At1g78860 – EP1-like glycoprotein 4 in Arabidopsis thaliana

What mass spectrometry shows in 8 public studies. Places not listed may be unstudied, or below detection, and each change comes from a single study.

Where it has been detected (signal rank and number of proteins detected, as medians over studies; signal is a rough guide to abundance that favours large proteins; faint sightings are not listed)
root; no. 1400 of 6200 (4 studies, 270 to 3400)
seed; no. 1900 of 7800 (1 study)

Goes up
roots of 11-day-old Arabidopsis thaliana seedlings; 10 mM KNO3 vs 1 mM KNO3, in Col-0 wild type: 2.3-fold (n=4)
roots of 11-day-old Arabidopsis thaliana seedlings; 10 mM KNO3 vs 1 mM KNO3, in anac mutant: 1.7-fold (n=3)
seedlings of Arabidopsis thaliana Col-0; 150 mM NaCl for 2 days vs untreated, in Col-0: 1.7-fold (n=3)
seedlings of Arabidopsis thaliana bes1-D mutant; 150 mM NaCl for 2 days vs untreated, in bes1-D: 2.7-fold (n=3)

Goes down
whole seedlings of Arabidopsis thaliana Col-0 grown 3 days in the dark; 72 h white light vs 0 h (etiolated): 1.6-fold (n=3)
whole seedlings of Arabidopsis thaliana Col-0 grown 3 days in the dark; 96 h white light vs 0 h (etiolated): 2.2-fold (n=3)
Arabidopsis thaliana Col-0 plants; nitrogen starvation vs control with nitrogen: quantified only in control (n=4)
Arabidopsis thaliana plants; nitrogen starvation vs control with nitrogen, in atg8 nine-gene mutant: quantified only in atg8 control (n=4)